# Macaca fascicularis Eukaryotic translation elongation factor 1 alpha 2 (EEF1A2) [A0A2K5VW69]

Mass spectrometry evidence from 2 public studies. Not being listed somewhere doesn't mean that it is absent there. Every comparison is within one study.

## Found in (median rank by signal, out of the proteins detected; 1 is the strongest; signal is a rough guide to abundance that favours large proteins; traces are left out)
  cerebral cortex; rank 110 of 5300 (1 study)
  spinal cord; rank 270 of 5200 (1 study)

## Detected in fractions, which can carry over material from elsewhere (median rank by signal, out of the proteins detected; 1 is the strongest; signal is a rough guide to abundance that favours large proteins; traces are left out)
  cerebral cortex, synaptosomes; rank 570 of 7900 (1 study)